PF3D7_1123800 (Structural maintenance of chromosomes protein 5) in Plasmodium falciparum

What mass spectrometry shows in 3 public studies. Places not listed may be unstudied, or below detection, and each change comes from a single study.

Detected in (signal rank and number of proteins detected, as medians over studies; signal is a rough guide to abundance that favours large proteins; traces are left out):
cultured cells (Plasmodium falciparum with Homo sapiens): #1400 of 2600 (1 study)
gametocytes: #2300 of 4700 (1 study)
cultured cells: #2500 of 3800 (2 studies, 2200 to 2800)

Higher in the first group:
DPL deletion vs wild type, day 9 — Plasmodium falciparum IGP2 gametocytes in cultured human red blood cells — 1.6x (n=4)